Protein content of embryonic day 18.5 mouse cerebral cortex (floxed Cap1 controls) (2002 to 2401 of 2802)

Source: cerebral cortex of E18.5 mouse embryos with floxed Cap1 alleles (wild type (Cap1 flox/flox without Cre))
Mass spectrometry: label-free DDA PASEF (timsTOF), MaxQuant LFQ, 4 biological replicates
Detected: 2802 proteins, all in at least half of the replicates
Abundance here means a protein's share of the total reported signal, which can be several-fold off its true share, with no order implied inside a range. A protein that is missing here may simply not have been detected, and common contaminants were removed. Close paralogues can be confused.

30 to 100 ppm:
Tyrosine-protein kinase ABL1 (Abl1)
Active breakpoint cluster region-related protein (Abr)
Long-chain specific acyl-CoA dehydrogenase, mitochondrial (Acadl)
Peroxisomal acyl-coenzyme A oxidase 1 (Acox1)
Long-chain-fatty-acid--CoA ligase 6 (Acsl6)
Actin-like protein 6B (Actl6b)
Adhesion G protein-coupled receptor L1 (Adgrl1)
Adipose-secreted signaling protein (Adissp)
Adenosine kinase (Adk)
Mitochondrial inner membrane m-AAA protease component AFG3L2 (Afg3l2)
1-acyl-sn-glycerol-3-phosphate acyltransferase gamma (Agpat3)
1-acyl-sn-glycerol-3-phosphate acyltransferase delta (Agpat4)
Agrin (Agrn)
Protein ELYS (Ahctf1)
Mitochondrial 10-formyltetrahydrofolate dehydrogenase (Aldh1l2)
Aldehyde dehydrogenase family 3 member A2 (Aldh3a2)
Methylmalonate-semialdehyde/malonate-semialdehyde dehydrogenase [acylating], mitochondrial (Aldh6a1)
Alpha-aminoadipic semialdehyde dehydrogenase (Aldh7a1)
E3 ubiquitin-protein ligase AMFR (Amfr)
Anaphase-promoting complex subunit 2 (Anapc2)
Rabankyrin-5 (Ankfy1)
Ankyrin repeat and LEM domain-containing protein 2 (Ankle2)
Adipocyte plasma membrane-associated protein (Apmap)
Rho guanine nucleotide exchange factor 1 (Arhgef1)
Rho guanine nucleotide exchange factor 12 (Arhgef12)
AT-rich interactive domain-containing protein 1B (Arid1b)
ADP-ribosylation factor-like protein 6 (Arl6)
Armadillo repeat-containing protein 1 (Armc1)
Armadillo-like helical domain-containing protein 3 (Armh3)
Aryl hydrocarbon receptor nuclear translocator 2 (Arnt2)
cAMP-regulated phosphoprotein 19 (Arpp19)
Arf-GAP with SH3 domain, ANK repeat and PH domain-containing protein 2 (Asap2)
Asparagine synthetase [glutamine-hydrolyzing] (Asns)
Caytaxin (Atcay)
Arginyl-tRNA--protein transferase 1 (Ate1)
Endoplasmic reticulum transmembrane helix translocase (Atp13a1)
Methylglutaconyl-CoA hydratase, mitochondrial (Auh)
BPTF-associated chromatin complex component 1 (Bacc1)
BAG family molecular chaperone regulator 5 (Bag5)
B-cell lymphoma/leukemia 11B (Bcl11b)
Mitochondrial chaperone BCS1 (Bcs1l)
BRCA1-associated protein (Brap)
Bromodomain-containing protein 9 (Brd9)
Ribosome biogenesis protein BRX1 homolog (Brix1)
C2 domain-containing protein 5 (C2cd5)
Carbonic anhydrase 2 (Ca2)
Cell adhesion molecule 4 (Cadm4)
Calumenin (Calu)
Calcium/calmodulin-dependent protein kinase type 1D (Camk1d)
Guided entry of tail-anchored proteins factor CAMLG (Camlg)
Calmodulin-regulated spectrin-associated protein 2 (Camsap2)
F-actin-capping protein subunit alpha-1 (Capza1)
Caspase-6 (Casp6)
Coiled-coil domain-containing protein 50 (Ccdc50)
Cyclin-K (Ccnk)
Pre-mRNA-processing factor 17 (Cdc40)
Cadherin-13 (Cdh13)
Cyclin-dependent kinase 14 (Cdk14)
Charged multivesicular body protein 6 (Chmp6)
Mitochondrial disaggregase (Clpb)
ATP-dependent clpX-like chaperone, mitochondrial (Clpx)
CB1 cannabinoid receptor-interacting protein 1 (Cnrip1)
Ciliary neurotrophic factor receptor subunit alpha (Cntfr)
Centlein (Cntln)
Bifunctional coenzyme A synthase (Coasy)
Conserved oligomeric Golgi complex subunit 2 (Cog2)
Conserved oligomeric Golgi complex subunit 7 (Cog7)
Coatomer subunit gamma-2 (Copg2)
Coronin-7 (Coro7)
Cytochrome c oxidase assembly protein COX20, mitochondrial (Cox20)
Copine-3 (Cpne3)
Cleavage and polyadenylation specificity factor subunit 1 (Cpsf1)
Casein kinase I isoform gamma-3 (Csnk1g3/Csnk1g2)
CST complex subunit CTC1 (Ctc1)
Disheveled-associated activator of morphogenesis 1 (Daam1)
Small ribosomal subunit protein mS29 (Dap3)
Lipoamide acyltransferase component of branched-chain alpha-keto acid dehydrogenase complex, mitochondrial (Dbt)
DDB1- and CUL4-associated factor 1 (Dcaf1)
mRNA-decapping enzyme 1A (Dcp1a)
Probable ATP-dependent RNA helicase DDX41 (Ddx41)
ATP-dependent RNA helicase DDX55 (Ddx55)
Dihydroorotate dehydrogenase (quinone), mitochondrial (Dhodh)
Exosome complex exonuclease RRP44 (Dis3)
Disks large homolog 4 (Dlg4)
DnaJ homolog subfamily B member 12 (Dnajb12)
Zinc finger protein neuro-d4 (Dpf1)
A-type potassium channel modulatory protein DPP6 (Dpp6)
Dipeptidyl peptidase 9 (Dpp9)
D-aminoacyl-tRNA deacylase 1 (Dtd1)
Dual specificity tyrosine-phosphorylation-regulated kinase 1A (Dyrk1a)
Delta(3,5)-Delta(2,4)-dienoyl-CoA isomerase, mitochondrial (Ech1)
Evolutionarily conserved signaling intermediate in Toll pathway, mitochondrial (Ecsit)
Early endosome antigen 1 (Eea1)
Selenocysteine-specific elongation factor (Eefsec)
EH domain-binding protein 1 (Ehbp1)
Histone-lysine N-methyltransferase EHMT1 (Ehmt1)
Translation initiation factor eIF2B subunit alpha (Eif2b1)
Translation initiation factor eIF2B subunit beta (Eif2b2)
Eukaryotic translation initiation factor 4E type 2 (Eif4e2)
Eukaryotic translation initiation factor 4 gamma 3 (Eif4g3)
Zinc phosphodiesterase ELAC protein 2 (Elac2)
Elongin-A (Eloa)
Elongator complex protein 2 (Elp2)
ER membrane protein complex subunit 2 (Emc2)
Emerin (Emd)
Band 4.1-like protein 2 (Epb41l2)
Band 4.1-like protein 5 (Epb41l5)
Epsin-1 (Epn1)
Enhancer of rudimentary homolog (Erh)
Electron transfer flavoprotein subunit beta (Etfb)
Exocyst complex component 7 (Exoc7)
Acyl-CoA (8-3)-desaturase (Fads1)
FAS-associated factor 1 (Faf1)
Protein FAM107B (Fam107b)
Protein FAM117B (Fam117b)
Flotillin-2 (Flot2)
Gamma-aminobutyric acid receptor-associated protein (Gabarap)
Transcriptional repressor p66-beta (Gatad2b)
Gem-associated protein 5 (Gemin5)
Golgi to ER traffic protein 4 homolog (Get4)
Golgi apparatus protein 1 (Glg1)
Guanine nucleotide-binding protein subunit alpha-13 (Gna13)
Guanine nucleotide-binding protein G(i) subunit alpha-3 (Gnai3)
Bifunctional UDP-N-acetylglucosamine 2-epimerase/N-acetylmannosamine kinase (Gne)
Guanine nucleotide-binding protein G(I)/G(S)/G(O) subunit gamma-2 (Gng2)
Golgi SNAP receptor complex member 2 (Gosr2)
Gephyrin (Gphn)
Growth factor receptor-bound protein 2 (Grb2)
GRIP1-associated protein 1 (Gripap1)
GrpE protein homolog 1, mitochondrial (Grpel1)
Gasdermin-E (Gsdme)
Glycogen synthase kinase-3 alpha (Gsk3a)
Gelsolin (Gsn)
Glutathione reductase, mitochondrial (Gsr)
Glutathione S-transferase omega-1 (Gsto1/Gsto2)
tRNA-queuosine alpha-mannosyltransferase (Gtdc1)
GTP-binding protein 4 (Gtpbp4)
Hydroxyacylglutathione hydrolase, mitochondrial (Hagh)
E3 ubiquitin-protein ligase HECW1 (Hecw1)
Huntingtin-interacting protein 1 (Hip1)
Transcription factor HIVEP2 (Hivep2)
Porphobilinogen deaminase (Hmbs)
Heme oxygenase 2 (Hmox2)
Homer protein homolog 1 (Homer1)
Protein Hook homolog 1 (Hook1)
Histone PARylation factor 1 (Hpf1)
Heat shock 70 kDa protein 14 (Hspa14)
Isocitrate dehydrogenase [NAD] subunit gamma 1, mitochondrial (Idh3g)
Inosine-5'-monophosphate dehydrogenase 1 (Impdh1)
Integrator complex subunit 1 (Ints1)
Integrator complex subunit 4 (Ints4)
Integrator complex subunit 5 (Ints5)
IQ motif and SEC7 domain-containing protein 1 (Iqsec1)
Isochorismatase domain-containing protein 1 (Isoc1)
Inter-alpha-trypsin inhibitor heavy chain H2 (Itih2)
Inositol 1,4,5-trisphosphate-gated calcium channel ITPR1 (Itpr1)
Bifunctional arginine demethylase and lysyl-hydroxylase JMJD6 (Jmjd6)
Katanin p60 ATPase-containing subunit A-like 1 (Katnal1)
E3 ubiquitin-protein ligase KCMF1 (Kcmf1)
Lysine-specific demethylase 2A (Kdm2a)
Kinesin-like protein KIF1B (Kif1b)
Kinesin heavy chain isoform 5A (Kif5a)
Kinesin-associated protein 3 (Kifap3)
DNA/RNA-binding protein KIN17 (Kin)
Kinesin light chain 2 (Klc2)
Histone-lysine N-methyltransferase 2A (Kmt2a)
La-related protein 4 (Larp4)
LIM domain-binding protein 1 (Ldb1)
Inner nuclear membrane protein Man1 (Lemd3)
Lysophosphatidylcholine acyltransferase 1 (Lpcat1)
Acyl-CoA:lysophosphatidylglycerol acyltransferase 1 (Lpgat1)
U6 snRNA-associated Sm-like protein LSm6 (Lsm6)
Cell growth-regulating nucleolar protein (Lyar)
Leucine zipper transcription factor-like protein 1 (Lztfl1)
MAP kinase-activating death domain protein (Madd)
Membrane-associated guanylate kinase, WW and PDZ domain-containing protein 1 (Magi1)
Mesencephalic astrocyte-derived neurotrophic factor (Manf)
Dual specificity mitogen-activated protein kinase kinase 1 (Map2k1)
Mitogen-activated protein kinase kinase kinase kinase 5 (Map4k5)
Microtubule-associated protein 9 (Map9)
Serine/threonine-protein kinase MARK2 (Mark2)
Microtubule-associated serine/threonine-protein kinase 1 (Mast1)
Methylcrotonoyl-CoA carboxylase subunit alpha, mitochondrial (Mccc1)
Calcium uniporter protein, mitochondrial (Mcu)
Chromatin modification-related protein MEAF6 (Meaf6)
MTOR-associated protein MEAK7 (Meak7)
Mediator of RNA polymerase II transcription subunit 1 (Med1)
Mediator of RNA polymerase II transcription subunit 14 (Med14)
Mediator of RNA polymerase II transcription subunit 23 (Med23)
Mediator of RNA polymerase II transcription subunit 31 (Med31)
eEF1A lysine and N-terminal methyltransferase (Mettl13)
[F-actin]-monooxygenase MICAL3 (Mical3)
Macrophage migration inhibitory factor (Mif)
Malectin (Mlec)
Myeloid leukemia factor 2 (Mlf2)
Methylmalonyl-CoA mutase, mitochondrial (Mmut)
MOB kinase activator 1A (Mob1a/Mob1b)
U3 small nucleolar ribonucleoprotein protein MPP10 (Mphosph10)
Large ribosomal subunit protein uL11m (Mrpl11)
Large ribosomal subunit protein bL21m (Mrpl21)
Large ribosomal subunit protein bL27m (Mrpl27)
Large ribosomal subunit protein bL28m (Mrpl28)
Large ribosomal subunit protein uL3m (Mrpl3)
Large ribosomal subunit protein uL4m (Mrpl4)
Small ribosomal subunit protein mS27 (Mrps27)
Small ribosomal subunit protein mS34 (Mrps34)
Small ribosomal subunit protein uS7m (Mrps7)
Mitochondrial peptide methionine sulfoxide reductase (Msra)
Mitochondrial carrier homolog 1 (Mtch1)
Diphosphomevalonate decarboxylase (Mvd)
Myosin-8 (Myh8)
Myosin light polypeptide 6 (Myl6)
N-alpha-acetyltransferase 40 (Naa40)
NAD kinase 2, mitochondrial (Nadk2)
Condensin complex subunit 2 (Ncaph)
Neurochondrin (Ncdn)
Protein NDRG1 (Ndrg1)
Protein NDRG2 (Ndrg2)
NADH dehydrogenase [ubiquinone] 1 alpha subcomplex subunit 7 (Ndufa7)
NADH dehydrogenase [ubiquinone] 1 alpha subcomplex assembly factor 2 (Ndufaf2)
NADH dehydrogenase [ubiquinone] 1 beta subcomplex subunit 3 (Ndufb3)
Negative elongation factor E (Nelfe)
Neurogenic differentiation factor 6 (Neurod6)
Cysteine desulfurase (Nfs1)
Protein Niban 2 (Niban2)
60S ribosome subunit biogenesis protein NIP7 homolog (Nip7)
Protein NipSnap homolog 2 (Nipsnap2)
Nucleolar protein 14 (Nop14)
28S rRNA (cytosine-C(5))-methyltransferase (Nop2)
Tudor-interacting repair regulator protein (Nudt16l1)
Nucleoporin NUP188 (Nup188)
Nuclear pore complex protein Nup50 (Nup50)
Nuclear pore complex protein Nup54 (Nup54)
Nuclear pore complex protein Nup85 (Nup85)
ORC ubiquitin ligase 1 (Obi1)
Origin recognition complex subunit 3 (Orc3)
Oxysterol-binding protein-related protein 9 (Osbpl9)
OTU domain-containing protein 4 (Otud4)
Serine/threonine-protein kinase OSR1 (Oxsr1)
Phosphofurin acidic cluster sorting protein 2 (Pacs2)
p21-activated protein kinase-interacting protein 1 (Pak1ip1)
Protein PALS2 (Pals2)
Propionyl-CoA carboxylase alpha chain, mitochondrial (Pcca)
Propionyl-CoA carboxylase beta chain, mitochondrial (Pccb)
mRNA (2'-O-methyladenosine-N(6)-)-methyltransferase (Pcif1)
Programmed cell death protein 5 (Pdcd5)
Myomegalin (Pde4dip)
Pyridoxal-dependent decarboxylase domain-containing protein 1 (Pdxdc1)
Pyridoxal kinase (Pdxk)
Membrane-associated progesterone receptor component 1 (Pgrmc1)
Phosphatidylinositol 4-kinase alpha (Pi4ka)
E3 SUMO-protein ligase PIAS1 (Pias1)
Phosphatidylinositol 3-kinase regulatory subunit alpha (Pik3r1)
Phosphatidylinositol 5-phosphate 4-kinase type-2 gamma (Pip4k2c)
Plectin (Plec)
Pyridoxal phosphate homeostasis protein (Plpbp)
Phosphomevalonate kinase (Pmvk)
GDP-fucose protein O-fucosyltransferase 1 (Pofut1)
DNA polymerase delta catalytic subunit (Pold1)
DNA polymerase delta subunit 3 (Pold3)
Polymerase delta-interacting protein 2 (Poldip2)
DNA-directed RNA polymerase II subunit RPB7 (Polr2g)
DNA-directed RNA polymerase II subunit RPB11 (Polr2j)
Nuclear envelope pore membrane protein POM 121 (Pom121)
RING-type E3 ubiquitin-protein ligase PPIL2 (Ppil2)
Serine/threonine-protein phosphatase 1 regulatory subunit 10 (Ppp1r10)
Serine/threonine-protein phosphatase 2A 65 kDa regulatory subunit A beta isoform (Ppp2r1b)
Serine/threonine-protein phosphatase 2A 56 kDa regulatory subunit gamma isoform (Ppp2r5c)
Serine/threonine-protein phosphatase 4 regulatory subunit 3A (Ppp4r3a)
Palmitoyl-protein thioesterase 1 (Ppt1)
Peptidylprolyl isomerase domain and WD repeat-containing protein 1 (Ppwd1)
Pre-mRNA-splicing factor 38B (Prpf38b)
PH and SEC7 domain-containing protein 2 (Psd2)
Phosphatidylinositol 3,4,5-trisphosphate 3-phosphatase and dual-specificity protein phosphatase PTEN (Pten)
Parathymosin (Ptms)
Protein tyrosine phosphatase type IVA 1 (Ptp4a1)
Tyrosine-protein phosphatase non-receptor type 1 (Ptpn1)
Tyrosine-protein phosphatase non-receptor type 12 (Ptpn12)
Receptor-type tyrosine-protein phosphatase delta (Ptprd)
Pumilio homolog 3 (Pum3)
Periodic tryptophan protein 1 homolog (Pwp1)
Pyrroline-5-carboxylate reductase 1, mitochondrial (Pycr1)
Pyrroline-5-carboxylate reductase 2 (Pycr2)
Rab3 GTPase-activating protein non-catalytic subunit (Rab3gap2)
Ras-related protein Rab-9A (Rab9a)
Geranylgeranyl transferase type-2 subunit alpha (Rabggta)
Rab-like protein 6 (Rabl6)
UV excision repair protein RAD23 homolog B (Rad23b)
DNA repair protein RAD50 (Rad50)
Ras-related protein Ral-B (Ralb)
Ras-specific guanine nucleotide-releasing factor RalGPS2 (Ralgps2)
E3 ubiquitin-protein ligase RBBP6 (Rbbp6)
RNA-binding protein 42 (Rbm42)
Retinol-binding protein 1 (Rbp1)
REST corepressor 2 (Rcor2)
Retinol dehydrogenase 11 (Rdh11)
Receptor expression-enhancing protein 1 (Reep1)
Arginine-glutamic acid dipeptide repeats protein (Rere)
Replication factor C subunit 3 (Rfc3)
Transcription factor RFX3 (Rfx3/Rfx2)
Mitochondrial Rho GTPase 1 (Rhot1)
Chaperone Ric-8A (Ric8a)
Ribosomal oxygenase 1 (Riox1)
Rho family-interacting cell polarization regulator 1 (Ripor1)
Rho-associated protein kinase 1 (Rock1)
Rho-associated protein kinase 2 (Rock2)
Ribonuclease P protein subunit p30 (Rpp30)
Active regulator of SIRT1 (Rps19bp1)
Regulatory-associated protein of mTOR (Rptor)
Ras-related protein R-Ras2 (Rras2)
RRP12-like protein (Rrp12)
U3 small nucleolar RNA-interacting protein 2 (Rrp9)
Arginine/serine-rich coiled-coil protein 2 (Rsrc2)
Sterile alpha motif domain-containing protein 14 (Samd14)
Deoxynucleoside triphosphate triphosphohydrolase SAMHD1 (Samhd1)
Acyl-CoA desaturase 1 (Scd1/Scd2/Scd3/…)
Sentrin-specific protease 3 (Senp3)
Alpha-1-antitrypsin 1-3 (Serpina1c/Serpina1a)
Antithrombin-III (Serpinc1)
Pigment epithelium-derived factor (Serpinf1)
Neuroserpin (Serpini1)
Actin-histidine N-methyltransferase (Setd3)
Histone-lysine N-methyltransferase SETDB1 (Setdb1)
SH3 and PX domain-containing protein 2B (Sh3pxd2b)
Serine hydroxymethyltransferase, cytosolic (Shmt1)
Paired amphipathic helix protein Sin3a (Sin3a)
Excitatory amino acid transporter 2 (Slc1a2)
Electrogenic aspartate/glutamate antiporter SLC25A13, mitochondrial (Slc25a13)
Mitochondrial carnitine/acylcarnitine carrier protein (Slc25a20)
Probable RNA polymerase II nuclear localization protein SLC7A6OS (Slc7a6os)
Sodium/calcium exchanger 1 (Slc8a1)
Alpha-synuclein (Snca)
U1 small nuclear ribonucleoprotein C (Snrpc)
Sorting nexin-27 (Snx27)
Sorting nexin-4 (Snx4)
Sorbin and SH3 domain-containing protein 2 (Sorbs2)
Transcription factor SOX-4 (Sox4)
Transcription factor SOX-5 (Sox5/Sox6)
Signal peptidase complex subunit 2 (Spcs2)
Msx2-interacting protein (Spen)
SLIT-ROBO Rho GTPase-activating protein 3 (Srgap3)
Serine/threonine-protein kinase 38 (Stk38)
Syntaxin-12 (Stx12)
Syntaxin-1A (Stx1a)
SURP and G-patch domain-containing protein 1 (Sugp1)
Polycomb protein Suz12 (Suz12)
Protein TANC2 (Tanc2)
Threonine--tRNA ligase 2, cytoplasmic (Tars3)
T-box brain protein 1 (Tbr1)
Telomeric repeat-binding factor 2 (Terf2)
Transforming growth factor-beta receptor-associated protein 1 (Tgfbrap1)
Nucleolysin TIAR (Tial1)
Triokinase/FMN cyclase (Tkfc)
Talin-1 (Tln1)
Transmembrane 9 superfamily member 4 (Tm9sf4)
Thioredoxin-related transmembrane protein 1 (Tmx1)
Protein disulfide-isomerase TMX3 (Tmx3)
Tenascin (Tnc)
Transportin-1 (Tnpo1)
Transportin-2 (Tnpo2)
Tenascin-R (Tnr)
DNA topoisomerase 2-alpha (Top2a)
Trafficking protein particle complex subunit 11 (Trappc11)
E3 ubiquitin-protein ligase TRIM33 (Trim33)
Telomerase RNA component interacting RNase (Trir)
Tumor protein p53-inducible protein 11 (Trp53i11)
Transformation/transcription domain-associated protein (Trrap)
Thiosulfate sulfurtransferase (Tst)
Tetratricopeptide repeat protein 28 (Ttc28)
Transthyretin (Ttr)
Tubulin beta-6 chain (Tubb6)
Tubulin gamma-1 chain (Tubg1/Tubg2)
Terminal uridylyltransferase 7 (Tut7)
Thymidylate synthase (Tyms)
Ubiquitin-associated protein 2 (Ubap2)
UBX domain-containing protein 7 (Ubxn7)
E3 UFM1-protein ligase 1 (Ufl1)
Ubiquitin carboxyl-terminal hydrolase 11 (Usp11)
Ubiquitin carboxyl-terminal hydrolase 48 (Usp48)
U3 small nucleolar RNA-associated protein 15 homolog (Utp15)
Something about silencing protein 10 (Utp3)
Vasodilator-stimulated phosphoprotein (Vasp)
Prefoldin subunit 3 (Vbp1)
Vacuolar protein sorting-associated protein 18 homolog (Vps18)
Vacuolar protein sorting-associated protein 29 (Vps29)
Syndetin (Vps50)
Vacuolar protein sorting-associated protein 52 homolog (Vps52)
Vesicle transport through interaction with t-SNAREs homolog 1B (Vti1b)
Actin nucleation-promoting factor WASL (Wasl)
WD repeat-containing protein 11 (Wdr11)
WD repeat-containing protein 13 (Wdr13)
WD repeat-containing protein 43 (Wdr43)
Serine/threonine-protein kinase WNK2 (Wnk2)
ATP-dependent zinc metalloprotease YME1L1 (Yme1l1)
Zinc finger CCCH domain-containing protein 13 (Zc3h13)
Zinc finger CCCH domain-containing protein 18 (Zc3h18)
Zinc finger protein with KRAB and SCAN domains 1 (Zkscan1)
Zinc finger MYM-type protein 2 (Zmym2)
Zinc finger protein 629 (Znf629)
Zinc finger protein 787 (Znf787)